# pdxB, Erythronate-4-phosphate dehydrogenase in Pseudomonas entomophila [Q1I7B3]

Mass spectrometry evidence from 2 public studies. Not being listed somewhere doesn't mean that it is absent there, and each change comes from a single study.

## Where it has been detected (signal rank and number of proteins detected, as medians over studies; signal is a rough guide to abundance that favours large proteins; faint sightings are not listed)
  cultured cells [rank 1300 of 3200 (1 study)]
  gut (Drosophila melanogaster with Pseudomonas entomophila) [rank 3200 of 4900 (1 study)]

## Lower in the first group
  dissected guts of adult male Drosophila melanogaster; P. entomophila infection (6 h) vs uninfected: 1.7x (n=5)
  dissected guts of adult male Drosophila melanogaster; P. entomophila infection (16 h) vs uninfected: 2.4x (n=5)
  dissected guts of adult female Drosophila melanogaster; P. entomophila infection (16 h) vs uninfected: 2.8x (n=5)